# Trypanosoma cruzi Tc00.1047053506857.20 – Pyrroline-5-carboxylate reductase

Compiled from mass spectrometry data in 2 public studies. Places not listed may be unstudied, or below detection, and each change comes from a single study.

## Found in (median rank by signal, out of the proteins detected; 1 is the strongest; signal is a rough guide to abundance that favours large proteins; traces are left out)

- epimastigotes  rank 260 of 7500 (1 study)
- trypomastigotes  rank 380 of 3400 (1 study)
- amastigotes  rank 790 of 4700 (1 study)
- cultured cells  rank 510 of 1900 (1 study)
- cultured cells  rank 520 of 1900 (1 study)

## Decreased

- amastigote vs epimastigote stage [Trypanosoma cruzi CL Brener parasites]: 3.8x (n=8)